## G1T804 Ig-like domain-containing protein in Oryctolagus cuniculus

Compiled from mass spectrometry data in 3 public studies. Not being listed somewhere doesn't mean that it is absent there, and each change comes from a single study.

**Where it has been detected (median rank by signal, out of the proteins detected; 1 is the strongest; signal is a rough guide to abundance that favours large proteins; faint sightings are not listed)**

* seminal plasma  #170 of 460 (1 study)
* heart left ventricle  #2800 of 4300 (1 study)

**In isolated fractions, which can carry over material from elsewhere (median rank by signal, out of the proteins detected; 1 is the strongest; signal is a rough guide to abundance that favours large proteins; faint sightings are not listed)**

* blood serum, depleted of abundant proteins  #63 of 310 (1 study)
* blood serum, depleted of abundant proteins (Oryctolagus cuniculus with Schistosoma japonicum)  #86 of 280 (1 study)

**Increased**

* 6 weeks after Schistosoma japonicum infection vs before infection [serum of New Zealand rabbits depleted of albumin and IgG]: 3.9× (n=3, technical repeats)